Title: Heat shock protein 90 kDa (LOC100196928) in Zea mays [C0P4Q3]

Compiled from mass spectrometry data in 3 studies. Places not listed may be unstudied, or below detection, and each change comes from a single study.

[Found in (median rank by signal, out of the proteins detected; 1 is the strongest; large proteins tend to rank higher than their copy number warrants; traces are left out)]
• root | no. 520 of 3100 (2 studies, 270 to 770)
• embryo | no. 580 of 1700 (1 study)
• leaf | no. 730 of 1500 (1 study)
• callus | no. 970 of 1400 (1 study)

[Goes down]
• callus induced from immature embryo (one month) vs immature embryo — callus induced in culture from immature zygotic embryos of maize Tuxpeño VS-535 vs immature zygotic embryos of maize Tuxpeño VS-535 — 2.1-fold (n=3)
• mature embryo vs immature embryo — mature zygotic embryos of maize Tuxpeño VS-535 vs immature zygotic embryos of maize Tuxpeño VS-535 — 1.6-fold (n=3)
• PEG osmotic stress vs control in sensitive line — leaves of popcorn maize seedlings of the osmotic-sensitive inbred line 1877-3 — 2.9-fold (n=3)
• drought (40% field capacity) vs ambient moisture (80% field capacity), both with autoclaved inoculum — roots of greenhouse-grown maize plants inoculated with Andropogon virginicus soil rhizobiota — 4.3-fold (n=3)
• live vs autoclaved Andropogon inoculum, both under ambient moisture — roots of greenhouse-grown maize plants inoculated with Andropogon virginicus soil rhizobiota — 5-fold (n=3)